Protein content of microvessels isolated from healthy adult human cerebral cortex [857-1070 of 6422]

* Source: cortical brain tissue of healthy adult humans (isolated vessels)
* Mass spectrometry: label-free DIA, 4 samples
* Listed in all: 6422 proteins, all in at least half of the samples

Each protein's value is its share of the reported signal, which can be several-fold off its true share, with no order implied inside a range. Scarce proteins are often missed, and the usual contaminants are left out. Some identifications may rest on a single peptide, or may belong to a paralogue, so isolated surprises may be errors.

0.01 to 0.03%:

| gene | accession | description |
| --- | --- | --- |
| ABHD10 | Q9NUJ1 | Palmitoyl-protein thioesterase ABHD10, mitochondrial |
| ABHD12 | Q8N2K0 | Lysophosphatidylserine lipase ABHD12 |
| ACAD9 | Q9H845 | Complex I assembly factor ACAD9, mitochondrial |
| ACTR3 | P61158 | Actin-related protein 3 |
| ADD2 | P35612 | Beta-adducin |
| AFG3L2 | Q9Y4W6 | Mitochondrial inner membrane m-AAA protease component AFG3L2 |
| AK2 | P54819 | Adenylate kinase 2, mitochondrial |
| ANK1 | P16157 | Ankyrin-1 |
| ANK2 | Q01484 | Ankyrin-2 |
| ANO10 | Q9NW15 | Anoctamin-10 |
| AP2A2 | O94973 | AP-2 complex subunit alpha-2 |
| AP3B2 | Q13367 | AP-3 complex subunit beta-2 |
| APP | P05067 | Amyloid-beta precursor protein |
| ARF3/ARF1 | P61204 | ADP-ribosylation factor 3 |
| ATP2B1 | P20020 | Plasma membrane calcium-transporting ATPase 1 |
| ATP6V1D | Q9Y5K8 | V-type proton ATPase subunit D |
| AZGP1 | P25311 | Zinc-alpha-2-glycoprotein |
| BCAT2 | O15382 | Branched-chain-amino-acid aminotransferase, mitochondrial |
| BCKDHA | P12694 | 2-oxoisovalerate dehydrogenase subunit alpha, mitochondrial |
| BLVRB | P30043 | Flavin reductase (NADPH) |
| CACNA2D1 | P54289 | Voltage-dependent calcium channel subunit alpha-2/delta-1 |
| CAND1 | Q86VP6 | Cullin-associated NEDD8-dissociated protein 1 |
| CAPNS1 | P04632 | Calpain small subunit 1 |
| CAT | P04040 | Catalase |
| CAV2 | P51636 | Caveolin-2 |
| CD38 | P28907 | ADP-ribosyl cyclase/cyclic ADP-ribose hydrolase 1 |
| CD46 | P15529 | Membrane cofactor protein |
| CEPT1 | Q9Y6K0 | Choline/ethanolaminephosphotransferase 1 |
| CISD1 | Q9NZ45 | CDGSH iron-sulfur domain-containing protein 1 |
| CLSTN1 | O94985 | Calsyntenin-1 |
| CLTA | P09496 | Clathrin light chain A |
| COL14A1 | Q05707 | Collagen alpha-1(XIV) chain |
| COL6A3 | P12111 | Collagen alpha-3(VI) chain |
| COPB1 | P53618 | Coatomer subunit beta |
| COX5B | P10606 | Cytochrome c oxidase subunit 5B, mitochondrial |
| CPT2 | P23786 | Carnitine O-palmitoyltransferase 2, mitochondrial |
| CRIP2 | P52943 | Cysteine-rich protein 2 |
| CRYZ | Q08257 | Quinone oxidoreductase |
| CSRP2 | Q16527 | Cysteine and glycine-rich protein 2 |
| CTSL | P07711 | Procathepsin L |
| CTSZ | Q9UBR2 | Cathepsin Z |
| CYFIP2 | Q96F07 | Cytoplasmic FMR1-interacting protein 2 |
| CYP4X1 | Q8N118 | Cytochrome P450 4X1 |
| DARS1 | P14868 | Aspartate--tRNA ligase, cytoplasmic |
| DDRGK1 | Q96HY6 | DDRGK domain-containing protein 1 |
| DDX23 | Q9BUQ8 | Probable ATP-dependent RNA helicase DDX23 |
| DDX39B | Q13838 | Spliceosome RNA helicase DDX39B |
| DES | P17661 | Desmin |
| DHX15 | O43143 | ATP-dependent RNA helicase DHX15 |
| DHX30 | Q7L2E3 | ATP-dependent RNA helicase DHX30 |
| DNAJA1 | P31689 | DnaJ homolog subfamily A member 1 |
| DNAJC11 | Q9NVH1 | DnaJ homolog subfamily C member 11 |
| DPM1 | O60762 | Dolichol-phosphate mannosyltransferase subunit 1 |
| DYNC1LI2 | O43237 | Cytoplasmic dynein 1 light intermediate chain 2 |
| DYNLL1 | P63167 | Dynein light chain 1, cytoplasmic |
| EEF1D | P29692 | Elongation factor 1-delta |
| EIF3C | Q99613 | Eukaryotic translation initiation factor 3 subunit C |
| EIF3E | P60228 | Eukaryotic translation initiation factor 3 subunit E |
| EIF3J | O75822 | Eukaryotic translation initiation factor 3 subunit J |
| EIF3L | Q9Y262 | Eukaryotic translation initiation factor 3 subunit L |
| EMD | P50402 | Emerin |
| EMP3 | P54852 | Epithelial membrane protein 3 |
| EPB42 | P16452 | Protein 4.2 |
| ERAP1 | Q9NZ08 | Endoplasmic reticulum aminopeptidase 1 |
| FAHD1 | Q6P587 | Oxaloacetate tautomerase FAHD1, mitochondrial |
| FAHD2A | Q96GK7 | Oxaloacetate tautomerase FAHD2A, mitochondrial |
| FARSA | Q9Y285 | Phenylalanine--tRNA ligase alpha subunit |
| FBL | P22087 | rRNA 2'-O-methyltransferase fibrillarin |
| FBLL1 | A6NHQ2 | RNA 2'-O-methyltransferase FBLL1 |
| FBLN7 | Q53RD9 | Fibulin-7 |
| GAP43 | P17677 | Neuromodulin |
| GBA1 | P04062 | Lysosomal acid glucosylceramidase |
| GDI2 | P50395 | Rab GDP dissociation inhibitor beta |
| GLS | O94925 | Glutaminase kidney isoform, mitochondrial |
| GPM6B | Q13491 | Neuronal membrane glycoprotein M6-b |
| GSTO1 | P78417 | Glutathione S-transferase omega-1 |
| HINT2 | Q9BX68 | Adenosine 5'-monophosphoramidase HINT2 |
| HRAS | P01112 | GTPase HRas |
| HSD17B11 | Q8NBQ5 | Estradiol 17-beta-dehydrogenase 11 |
| HSPG2 | P98160 | Basement membrane-specific heparan sulfate proteoglycan core protein |
| HTATIP2 | Q9BUP3 | Protein HTATIP2 |
| ICAM1 | P05362 | Intercellular adhesion molecule 1 |
| IDH3B | O43837 | Isocitrate dehydrogenase [NAD] subunit beta, mitochondrial |
| IGHA1 | P01876 | Immunoglobulin heavy constant alpha 1 |
| IGHM | P01871 | Immunoglobulin heavy constant mu |
| ILK | Q13418 | Scaffold protein ILK |
| ITGA2 | P17301 | Integrin alpha-2 |
| ITGA5 | P08648 | Integrin alpha-5 |
| KDSR | Q06136 | 3-ketodihydrosphingosine reductase |
| KHSRP | Q92945 | Far upstream element-binding protein 2 |
| KTN1 | Q86UP2 | Kinectin |
| LAP3 | P28838 | Cytosol aminopeptidase |
| LASP1 | Q14847 | LIM and SH3 domain protein 1 |
| LETM1 | O95202 | Mitochondrial proton/calcium exchanger protein |
| LGALS7 | P47929 | Galectin-7 |
| LPP | Q93052 | Lipoma-preferred partner |
| LTF | P02788 | Lactotransferrin |
| LYNX1 | P0DP58 | Ly-6/neurotoxin-like protein 1 |
| M6PR | P20645 | Cation-dependent mannose-6-phosphate receptor |
| MACROH2A2 | Q9P0M6 | Core histone macro-H2A.2 |
| MAGOH/MAGOHB | P61326 | Protein mago nashi homolog |
| MAGT1 | Q9H0U3 | Dolichyl-diphosphooligosaccharide--protein glycosyltransferase subunit MAGT1 |
| MAL2 | Q969L2 | Protein MAL2 |
| MAP2 | P11137 | Microtubule-associated protein 2 |
| MECR | Q9BV79 | Enoyl-[acyl-carrier-protein] reductase, mitochondrial |
| MESD | Q14696 | LRP chaperone MESD |
| MGST2 | Q99735 | Microsomal glutathione S-transferase 2 |
| MPDU1 | O75352 | Mannose-P-dolichol utilization defect 1 protein |
| MTCH1 | Q9NZJ7 | Mitochondrial carrier homolog 1 |
| MTDH | Q86UE4 | Protein LYRIC |
| MYL6 | P60660 | Myosin light polypeptide 6 |
| MYLK | Q15746 | Myosin light chain kinase, smooth muscle |
| NADK2 | Q4G0N4 | NAD kinase 2, mitochondrial |
| NAPA | P54920 | Alpha-soluble NSF attachment protein |
| NCSTN | Q92542 | Nicastrin |
| NDUFA13 | Q9P0J0 | NADH dehydrogenase [ubiquinone] 1 alpha subcomplex subunit 13 |
| NDUFB10 | O96000 | NADH dehydrogenase [ubiquinone] 1 beta subcomplex subunit 10 |
| NDUFB11 | Q9NX14 | NADH dehydrogenase [ubiquinone] 1 beta subcomplex subunit 11, mitochondrial |
| NDUFB7 | P17568 | NADH dehydrogenase [ubiquinone] 1 beta subcomplex subunit 7 |
| NFIC | P08651 | Nuclear factor 1 C-type |
| NIPSNAP3A | Q9UFN0 | Protein NipSnap homolog 3A |
| NOP56 | O00567 | Nucleolar protein 56 |
| NOP58 | Q9Y2X3 | Nucleolar protein 58 |
| NUP214 | P35658 | Nuclear pore complex protein Nup214 |
| NUP35 | Q8NFH5 | Nucleoporin NUP35 |
| PADI2 | Q9Y2J8 | Protein-arginine deiminase type-2 |
| PALM2AKAP2 | Q9Y2D5 | PALM2-AKAP2 fusion protein |
| PARVA | Q9NVD7 | Alpha-parvin |
| PCBP2 | Q15366 | Poly(rC)-binding protein 2 |
| PCCA | P05165 | Propionyl-CoA carboxylase alpha chain, mitochondrial |
| PCCB | P05166 | Propionyl-CoA carboxylase beta chain, mitochondrial |
| PDPR | Q8NCN5 | Pyruvate dehydrogenase phosphatase regulatory subunit, mitochondrial |
| PDS5B | Q9NTI5 | Sister chromatid cohesion protein PDS5 homolog B |
| PFKM | P08237 | ATP-dependent 6-phosphofructokinase, muscle type |
| PHGDH | O43175 | D-3-phosphoglycerate dehydrogenase |
| PKP1 | Q13835 | Plakophilin-1 |
| PLS3 | P13797 | Plastin-3 |
| PLXDC1 | Q8IUK5 | Plexin domain-containing protein 1 |
| PNPLA6 | Q8IY17 | Patatin-like phospholipase domain-containing protein 6 |
| PPP3R1 | P63098 | Calcineurin subunit B type 1 |
| PPT1 | P50897 | Palmitoyl-protein thioesterase 1 |
| PRKAR2B | P31323 | cAMP-dependent protein kinase type II-beta regulatory subunit |
| PRPS1 | P60891 | Ribose-phosphate pyrophosphokinase 1 |
| PSMA1 | P25786 | Proteasome subunit alpha type-1 |
| PSMB1 | P20618 | Proteasome subunit beta type-1 |
| PSMD6 | Q15008 | 26S proteasome non-ATPase regulatory subunit 6 |
| PSMD8 | P48556 | 26S proteasome non-ATPase regulatory subunit 8 |
| PSME1 | Q06323 | Proteasome activator complex subunit 1 |
| PTGDR2 | Q9Y5Y4 | Prostaglandin D2 receptor 2 |
| RAB18 | Q9NP72 | Ras-related protein Rab-18 |
| RAB35 | Q15286 | Ras-related protein Rab-35 |
| RAB5A | P20339 | Ras-related protein Rab-5A |
| RALYL | Q86SE5 | RNA-binding Raly-like protein |
| RAN | P62826 | GTP-binding nuclear protein Ran |
| RAP1B | P61224 | Ras-related protein Rap-1b |
| RDX | P35241 | Radixin |
| RHOG | P84095 | Rho-related GTP-binding protein RhoG |
| RMDN3 | Q96TC7 | Regulator of microtubule dynamics protein 3 |
| RPL13A | P40429 | Large ribosomal subunit protein uL13 |
| RPL27A | P46776 | Large ribosomal subunit protein uL15 |
| RPL28 | P46779 | Large ribosomal subunit protein eL28 |
| RPL35 | P42766 | Large ribosomal subunit protein uL29 |
| RPL4 | P36578 | Large ribosomal subunit protein uL4 |
| RPLP2 | P05387 | Large ribosomal subunit protein P2 |
| RPS12 | P25398 | Small ribosomal subunit protein eS12 |
| RUSF1 | Q96GQ5 | RUS family member 1 |
| S100A8 | P05109 | Protein S100-A8 |
| SAP18 | O00422 | Histone deacetylase complex subunit SAP18 |
| SCAMP1 | O15126 | Secretory carrier-associated membrane protein 1 |
| SCARB1 | Q8WTV0 | Scavenger receptor class B member 1 |
| SCD5 | Q86SK9 | Stearoyl-CoA desaturase 5 |
| SCO1 | O75880 | Protein SCO1 homolog, mitochondrial |
| SEC11A | P67812 | Signal peptidase complex catalytic subunit SEC11A |
| SEPTIN4 | O43236 | Septin-4 |
| SF3A3 | Q12874 | Splicing factor 3A subunit 3 |
| SF3B2 | Q13435 | Splicing factor 3B subunit 2 |
| SIRPA | P78324 | Tyrosine-protein phosphatase non-receptor type substrate 1 |
| SKP1 | P63208 | S-phase kinase-associated protein 1 |
| SLC12A5 | Q9H2X9 | Solute carrier family 12 member 5 |
| SLC44A1 | Q8WWI5 | Choline transporter-like protein 1 |
| SLCO2B1 | O94956 | Solute carrier organic anion transporter family member 2B1 |
| SMC1A | Q14683 | Structural maintenance of chromosomes protein 1A |
| SMC3 | Q9UQE7 | Structural maintenance of chromosomes protein 3 |
| SND1 | Q7KZF4 | Staphylococcal nuclease domain-containing protein 1 |
| SNRPA | P09012 | U1 small nuclear ribonucleoprotein A |
| STING1 | Q86WV6 | Stimulator of interferon genes protein |
| STOML2 | Q9UJZ1 | Stomatin-like protein 2, mitochondrial |
| STRBP | Q96SI9 | Spermatid perinuclear RNA-binding protein |
| STT3B | Q8TCJ2 | Dolichyl-diphosphooligosaccharide--protein glycosyltransferase subunit STT3B |
| STX7 | O15400 | Syntaxin-7 |
| STXBP3 | O00186 | Syntaxin-binding protein 3 |
| SYN2 | Q92777 | Synapsin-2 |
| TGFB1I1 | O43294 | Transforming growth factor beta-1-induced transcript 1 protein |
| TMEM126A | Q9H061 | Transmembrane protein 126A |
| TNC | P24821 | Tenascin |
| TNPO1 | Q92973 | Transportin-1 |
| TRA2A | Q13595 | Transformer-2 protein homolog alpha |
| TSPAN14 | Q8NG11 | Tetraspanin-14 |
| TUB | P50607 | Tubby protein homolog |
| TUBA8 | Q9NY65 | Tubulin alpha-8 chain |
| TUBB4A | P04350 | Tubulin beta-4A chain |
| TXNDC12 | O95881 | Thioredoxin domain-containing protein 12 |
| U2AF2 | P26368 | Splicing factor U2AF 65 kDa subunit |
| UBE2D3 | P61077 | Ubiquitin-conjugating enzyme E2 D3 |
| UCHL1 | P09936 | Ubiquitin carboxyl-terminal hydrolase isozyme L1 |
| USP39 | Q53GS9 | Ubiquitin carboxyl-terminal hydrolase 39 |
| VAMP2 | P63027 | Vesicle-associated membrane protein 2 |
| VPS35 | Q96QK1 | Vacuolar protein sorting-associated protein 35 |
| WDR18 | Q9BV38 | WD repeat-containing protein 18 |
| WFS1 | O76024 | Wolframin |
| XYLT1 | Q86Y38 | Xylosyltransferase 1 |
| YBX1 | P67809 | Y-box-binding protein 1 |
| YWHAE | P62258 | 14-3-3 protein epsilon |
| ZMPSTE24 | O75844 | CAAX prenyl protease 1 homolog |